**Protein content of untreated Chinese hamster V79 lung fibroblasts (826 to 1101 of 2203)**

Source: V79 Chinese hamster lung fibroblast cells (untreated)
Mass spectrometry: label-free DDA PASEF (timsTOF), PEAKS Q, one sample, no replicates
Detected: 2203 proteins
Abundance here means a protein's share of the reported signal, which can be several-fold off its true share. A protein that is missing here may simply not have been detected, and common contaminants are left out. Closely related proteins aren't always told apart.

| Symbol | Description | Amount (ppm) |
| --- | --- | --- |
| CgPICR_003900 | Voltage-dependent anion-selective channel protein 1 | 130 |
| I79_002967 | Putative E3 ubiquitin-protein ligase HECTD3 | 130 |
| CgPICR_006663 |  | 130 |
| CgPICR_017358 |  | 130 |
| H671_8g19397 | DNA-binding protein A-like protein | 130 |
| Eif2b4 | Translation initiation factor eIF2B subunit delta | 130 |
| H671_4g12242 | NADPH--cytochrome P450 reductase | 130 |
| CgPICR_003249 | E3 UFM1-protein ligase 1 | 130 |
| I79_009977 | Zinc finger CCCH-type antiviral protein 1 | 130 |
| H671_1g1639 | Hematopoietic SH2 domain-containing protein | 130 |
| CgPICR_009573 | NADH dehydrogenase [ubiquinone] flavoprotein 1 mitochondrial | 130 |
| H671_6g15976 | U1 small nuclear ribonucleoprotein 70 kDa | 130 |
| GFM1 | Elongation factor G mitochondrial | 130 |
| I79_014825 | Aladin | 130 |
| CgPICR_016022 | Pyridoxal kinase | 130 |
| CgPICR_010720 | V-type proton ATPase subunit C | 130 |
| I79_019890 | Sorting nexin-6 | 130 |
| Cbx3 | Chromobox 3 | 120 |
| CgPICR_009791 | SERPINB6 | 120 |
| I79_020426 | Receptor protein-tyrosine kinase | 120 |
| CgPICR_018563 |  | 120 |
| CgPICR_005989 |  | 120 |
| CgPICR_002272 |  | 120 |
| H671_4g11755 | Catechol O-methyltransferase | 120 |
| CgPICR_001610 |  | 120 |
| Adrm1 | Proteasomal ubiquitin receptor ADRM1 | 120 |
| DHFR | Dihydrofolate reductase | 120 |
| CgPICR_010007 | Signal sequence receptor subunit gamma | 120 |
| CgPICR_001849 |  | 120 |
| I79_006915 | KH domain-containing RNA-binding signal transduction-associated protein 1 | 120 |
| CgPICR_012307 | 60S acidic ribosomal protein P0 | 120 |
| CgPICR_004290 | Eukaryotic translation initiation factor 5B | 120 |
| H671_4g11994 | Coronin | 120 |
| CgPICR_015084 | Ribonucloprotein | 120 |
| CgPICR_004712 | PRPF40A | 120 |
| I79_010472 | Nuclear pore complex protein Nup93 | 120 |
| CgPICR_003760 | CENPV | 120 |
| I79_004954 | Insulin-degrading enzyme | 120 |
| HMGCS1 | Hydroxymethylglutaryl-CoA synthase, cytoplasmic | 120 |
| CgPICR_005421 | YME1L1 | 120 |
| H671_2g6182 | Nuclear cap-binding protein subunit 1-like protein | 120 |
| H671_8g19410 | Glutathione transferase | 120 |
| CgPICR_017240 | Eukaryotic translation initiation factor 4H | 120 |
| I79_016530 | V-type proton ATPase subunit | 120 |
| I79_013152 | Flotillin | 120 |
| CgPICR_004987 | CB1 cannabinoid receptor-interacting protein 1 | 120 |
| CgPICR_015193 |  | 120 |
| I79_002561 | Transmembrane protein 214 | 120 |
| CgPICR_003582 |  | 110 |
| H671_4g11818 | Twinfilin-1 | 110 |
| H671_4g13122 | Endonuclease domain-containing 1 protein | 110 |
| Cisd2 | CDGSH iron-sulfur domain-containing protein 2 | 110 |
| I79_010658 | Procollagen-proline 4-dioxygenase | 110 |
| CgPICR_010704 | EIF3E | 110 |
| I79_011695 | Peptidylprolyl isomerase | 110 |
| CgPICR_015168 |  | 110 |
| TSFM | Elongation factor Ts mitochondrial | 110 |
| I79_002897 | Cytosolic carboxypeptidase 2 | 110 |
| I79_008214 | ATP-dependent Clp protease proteolytic subunit | 110 |
| CgPICR_005126 | Phosphoacetylglucosamine mutase | 110 |
| CgPICR_011274 |  | 110 |
| H671_3g10402 | Small nuclear ribonucleoprotein-associated protein | 110 |
| H671_1g2060 | Acidic leucine-rich nuclear phosphoprotein 32 family member E-like protein | 110 |
| CgPICR_017309 |  | 110 |
| H671_3g9894 | ATPase family AAA domain-containing protein 1 | 110 |
| I79_001795 | ADP-sugar pyrophosphatase | 110 |
| I79_004200 | Replication protein A 32 kDa subunit | 110 |
| I79_019342 | ADP-ribosylation factor-like protein 3 | 110 |
| CgPICR_007789 |  | 110 |
| I79_015863 | Fibroblast growth factor | 110 |
| I79_007809 | Peroxidase | 110 |
| H671_1g3381 | Protein S100 | 110 |
| CgPICR_013622 | Protein S100 | 110 |
| CgPICR_015984 | Terpene cyclase/mutase family member | 110 |
| H671_4g11830 | WD repeat-containing protein 61-like isoform 2 | 110 |
| CgPICR_018363 |  | 110 |
| CgPICR_009657 | 60S acidic ribosomal protein P2 | 110 |
| I79_024752 | 26S proteasome non-ATPase regulatory subunit 3 | 110 |
| CgPICR_000145 | Peptidylprolyl isomerase | 110 |
| CgPICR_005244 | Sorting nexin-1 | 110 |
| I79_000194 | Tubulin beta-3 chain | 110 |
| I79_018263 | Heterochromatin protein 1-binding protein 3 | 110 |
| I79_014715 | Calpactin I light chain | 110 |
| H671_1g3382 | Calpactin I light chain | 110 |
| CgPICR_013623 | Calpactin I light chain | 110 |
| I79_001389 | Condensin complex subunit 1 | 110 |
| CgPICR_003628 | Proteasome subunit beta | 110 |
| CgPICR_016315 | Superoxide dismutase | 110 |
| I79_004622 | AP-3 complex subunit beta | 110 |
| I79_006877 | WD repeat-containing protein 3 | 110 |
| CgPICR_014517 |  | 110 |
| H671_1g2040 | WD repeat-containing protein 3 | 110 |
| FEN1 | Flap endonuclease 1 | 110 |
| H671_3g9863 | Trans-2 3-enoyl-CoA reductase-like protein | 110 |
| H671_1g1605 | Far upstream element-binding protein 1 | 110 |
| H671_1g2255 | FACT complex subunit | 100 |
| I79_015425 | FACT complex subunit | 100 |
| I79_002879 | ADP-ribosylation factor GTPase-activating protein 2 | 100 |
| CgPICR_011077 |  | 100 |
| BOP1 | Ribosome biogenesis protein BOP1 | 100 |
| SMU1 | WD40 repeat-containing protein SMU1 | 100 |
| Dctn4 | Dynactin subunit 4 | 100 |
| CgPICR_010573 |  | 100 |
| I79_022148 | Arp2/3 complex 34 kDa subunit | 100 |
| CgPICR_000449 | Arp2/3 complex 34 kDa subunit | 100 |
| I79_013736 | Thioredoxin domain-containing protein 17 | 100 |
| CgPICR_003594 | Thioredoxin domain-containing protein 17 | 100 |
| CgPICR_015866 | Diphosphomevalonate decarboxylase | 100 |
| I79_006321 | Torsin-1A-interacting protein 1 | 100 |
| CgPICR_004161 |  | 100 |
| H671_1g1314 | Acyl-CoA dehydrogenase family member 9 | 100 |
| H671_4g13235 | Ribonucleoprotein PTB-binding 1-like protein | 100 |
| CgPICR_004404 | Cell growth-regulating nucleolar protein | 100 |
| CgPICR_013988 |  | 100 |
| H671_3g10210 | Nucleolar and coiled-body phosphoprotein 1-like isoform 1 | 100 |
| H671_4g12380 | Omega-amidase NIT2-like protein | 100 |
| I79_014498 | Inositol 1 3 4-trisphosphate 5/6-kinase | 100 |
| CgPICR_001733 |  | 100 |
| Pfdn2 | Prefoldin subunit 2 | 100 |
| H671_1g1642 | AP-1 complex subunit mu-1-like protein | 100 |
| CgPICR_001612 |  | 99 |
| H671_1g1142 | Peptidylprolyl isomerase | 99 |
| I79_023076 | Torsin-1B | 99 |
| ADK | Adenosine kinase | 99 |
| CgPICR_003065 | Structural maintenance of chromosomes protein 2 | 98 |
| I79_014098 | Cytoplasmic FMR1-interacting protein | 98 |
| CgPICR_011116 | Histidine--tRNA ligase | 98 |
| H671_4g13415 | Protein CDV3 homolog | 98 |
| CgPICR_006609 | Nucleoside-diphosphate kinase | 97 |
| Dnajb1 | DnaJ heat shock protein family (Hsp40) member B1 | 97 |
| I79_012342 | Dihydropyrimidinase-related protein 2 | 97 |
| H671_3g9643 | Nuclear RNA export factor 1-like protein | 97 |
| CgPICR_018049 | PRP6 homolog | 97 |
| CgPICR_006019 |  | 97 |
| H671_3g8896 | DNA polymerase delta subunit 3 | 97 |
| CgPICR_008697 | DNA polymerase delta subunit 3 | 97 |
| H671_6g15681 | COP9 signalosome complex subunit 2 | 97 |
| CgPICR_017700 | Serine/threonine-protein phosphatase | 97 |
| CgPICR_003490 | Flotillin | 97 |
| CgPICR_004036 | RNA 3'-terminal phosphate cyclase | 97 |
| H671_3g8749 | Kelch-like protein 36 | 97 |
| H671_1g1182 | AP-1 complex subunit beta-1-like protein | 97 |
| CgPICR_014135 | PRA1 family protein | 96 |
| CgPICR_012144 | O-phosphoserine phosphohydrolase | 96 |
| CgPICR_021143 |  | 96 |
| CgPICR_005977 |  | 96 |
| I79_002008 | Serine/threonine-protein phosphatase | 96 |
| CgPICR_013567 |  | 96 |
| H671_1g1530 | Exportin-5 | 96 |
| H671_2g5760 | Hydroxysteroid dehydrogenase-like protein 2 | 96 |
| H671_4g11873 | Non-specific serine/threonine protein kinase | 95 |
| CgPICR_008235 |  | 95 |
| I79_021666 | WD repeat-containing protein 5 | 95 |
| CgPICR_013069 |  | 94 |
| GFUS | GDP-L-fucose synthase | 94 |
| CgPICR_016087 |  | 93 |
| CgPICR_004820 |  | 93 |
| I79_004837 | Cysteine and glycine-rich protein 1 | 93 |
| H671_8g19417 | Epidermal growth factor receptor kinase substrate 8 | 93 |
| CgPICR_017736 |  | 92 |
| H671_3g10042 | Ubiquitin-protein ligase E3A | 92 |
| LOC100773545 | Myosin regulatory light polypeptide 9 | 92 |
| I79_013390 | Dolichyl-diphosphooligosaccharide--protein glycosyltransferase subunit DAD1 | 91 |
| CgPICR_009710 |  | 91 |
| CgPICR_002358 | Exosome complex component RRP45 | 91 |
| CgPICR_015958 | D-dopachrome decarboxylase | 90 |
| H671_5g13746 | Complex I-49kD | 90 |
| COX2 | Cytochrome c oxidase subunit 2 | 90 |
| CgPICR_009436 | Peptidylprolyl isomerase | 90 |
| I79_019744 | Peptidylprolyl isomerase | 90 |
| I79_022469 | Phosphoglucomutase-2 | 90 |
| CgPICR_009568 | AH receptor-interacting protein | 90 |
| CgPICR_006129 |  | 90 |
| CgPICR_009427 | Ubiquitin thioesterase | 89 |
| CgPICR_014927 |  | 89 |
| CgPICR_010475 |  | 89 |
| I79_012608 | 2 4-dienoyl-CoA reductase mitochondrial | 88 |
| H671_2g6715 | 2 4-dienoyl-CoA reductase | 88 |
| CgPICR_003544 |  | 88 |
| I79_025393 | Meiosis protein 5 homolog | 88 |
| H671_3g10059 | Meiosis protein 5 homolog | 88 |
| I79_013695 | DnaJ-like subfamily A member 3 mitochondrial | 88 |
| UGP2 | UTP--glucose-1-phosphate uridylyltransferase | 88 |
| CgPICR_002823 | Glutathione peroxidase | 88 |
| CgPICR_006286 | Guanine nucleotide-binding protein-like 3 | 87 |
| H671_4g12889 | COP9 signalosome complex subunit 6 | 87 |
| H671_3g9128 | SWI/SNF-related matrix-associated actin-dependent regulator | 87 |
| CgPICR_002208 | eIF-2B GDP-GTP exchange factor subunit epsilon | 87 |
| CgPICR_012618 | Sorting nexin-3 | 87 |
| CgPICR_003143 |  | 87 |
| I79_001876 | Ribosome-binding protein 1 | 87 |
| I79_007259 | Huntingtin-interacting protein 1 | 87 |
| H671_1g2914 | Actin-like protein 6A | 87 |
| CgPICR_002382 |  | 87 |
| I79_003416 | RRP12-like protein | 87 |
| NAT10 | RNA cytidine acetyltransferase | 86 |
| I79_006608 | Mesencephalic astrocyte-derived neurotrophic factor | 86 |
| CgPICR_013520 | Guanine nucleotide exchange factor H1 | 86 |
| I79_000083 | Isoleucyl-tRNA synthetase | 86 |
| CgPICR_005674 | RNA-binding protein NOB1 | 86 |
| I79_002584 | Protein phosphatase 1G | 86 |
| CgPICR_006363 |  | 86 |
| I79_003749 | Eukaryotic translation initiation factor 3 30 kDa subunit | 86 |
| CgPICR_001474 | BLVRA | 86 |
| CgPICR_013838 |  | 85 |
| CgPICR_006057 | Adipocyte-type fatty acid-binding protein | 85 |
| I79_018326 | Adipocyte-type fatty acid-binding protein | 85 |
| H671_7g18347 | Glucagon receptor | 85 |
| CgPICR_011470 | SNX9 | 84 |
| H671_2g5527 | Sorting nexin-9 | 84 |
| CgPICR_014579 |  | 84 |
| I79_020407 | Ribose-phosphate diphosphokinase | 84 |
| I79_008923 | ATP synthase subunit e mitochondrial | 84 |
| CgPICR_019677 | Coactivator-associated arginine methyltransferase 1 | 84 |
| I79_002890 | CUG-BP-and ETR-3-like factor 1 | 84 |
| CgPICR_001752 |  | 84 |
| CgPICR_002472 |  | 83 |
| I79_013501 | Myosin light polypeptide 6 | 83 |
| CgPICR_013721 |  | 83 |
| I79_003587 | Reticulocalbin-2 | 83 |
| CgPICR_003794 |  | 83 |
| CgPICR_011632 | UBE2V2 | 83 |
| CgPICR_012831 | UBE2V1 | 83 |
| H671_6g15480 | Ubiquitin-conjugating enzyme E2 containing protein | 83 |
| CgPICR_000889 | Ubiquitin carboxyl-terminal hydrolase | 82 |
| CgPICR_006504 | Acid phosphatase | 82 |
| I79_005614 | HEAT repeat-containing protein 3 | 82 |
| LAMP2 | Lysosome-associated membrane glycoprotein 2 | 82 |
| CgPICR_002087 | OMPdecase | 82 |
| H671_5g14877 | Synaptophysin-like protein 1 | 82 |
| CgPICR_006709 | Oxysterol-binding protein | 81 |
| H671_6g15452 | DnaJ homolog subfamily C member 10 | 80 |
| CgPICR_004421 | GrpE protein homolog | 80 |
| CgPICR_018341 |  | 80 |
| I79_023000 | FK506-binding protein 3 | 80 |
| H671_7g18346 | Hepatocyte growth factor-regulated tyrosine kinase substrate | 80 |
| H671_7g18222 | Sequestosome-1 | 80 |
| H671_1g2646 | Procollagen galactosyltransferase 1 | 80 |
| H671_7g18578 | Importin subunit beta-1 | 80 |
| CgPICR_013029 | SGTA | 80 |
| H671_1g3742 | Cornifin-A-like protein | 80 |
| H671_4g12947 | Glutathione transferase | 79 |
| ITPA | Inosine triphosphate pyrophosphatase | 79 |
| CgPICR_002296 |  | 79 |
| I79_009507 | Ubiquitin-conjugating enzyme E2 L3 | 79 |
| H671_4g11729 | Ubiquitin-conjugating enzyme E2 L3-like protein | 79 |
| Ebna1bp2 | EBNA1 binding protein 2 | 78 |
| CgPICR_012114 |  | 78 |
| CgPICR_010552 | UBE2I | 77 |
| LOC113834337 | SUMO-conjugating enzyme UBC9 | 77 |
| I79_015501 | Dynamin-like 120 kDa protein form S1 | 77 |
| CgPICR_015365 |  | 77 |
| H671_1g1511 | Serine/threonine-protein phosphatase 2A 56 kDa regulatory subunit | 76 |
| LOC100770325 | 14-3-3 protein gamma isoform X2 | 76 |
| H671_1g1699 | Putative synaptobrevinKT6-like protein | 76 |
| CgPICR_021460 | MOB1A | 76 |
| H671_8g19566 | Mps one binder kinase activator-like 1B-like protein | 76 |
| CgPICR_020804 | MOB1B | 76 |
| PES1 | Pescadillo homolog | 76 |
| I79_010784 | Mitochondrial import inner membrane translocase subunit TIM50 | 75 |
| CgPICR_021529 | Serine/threonine-protein phosphatase | 75 |
| H671_4g13215 | Exosome complex component RRP42-like protein | 75 |
| CgPICR_007155 |  | 75 |
| Srsf6 | Serine and arginine-rich splicing factor 6 | 75 |
| H671_3g9730 | Protein arginine N-methyltransferase 3 | 75 |
| CgPICR_007270 | Alpha-L-fucosidase | 74 |
| CgPICR_021177 | Phosphoglycerate kinase | 74 |
| CgPICR_009343 | UNC45A | 74 |
| H671_xg20585 | Proteolipid protein 2 | 74 |
| Set | Protein SET | 74 |
| CgPICR_018977 | Septin | 74 |
| I79_021374 | Calcium-binding mitochondrial carrier protein SCaMC-1 | 74 |
| Myadm | Myeloid-associated differentiation marker | 74 |
| I79_017842 | Myeloid-associated differentiation marker | 74 |
| I79_005867 | Dynamin GTPase | 73 |
| H671_4g12320 | Dynamin GTPase | 73 |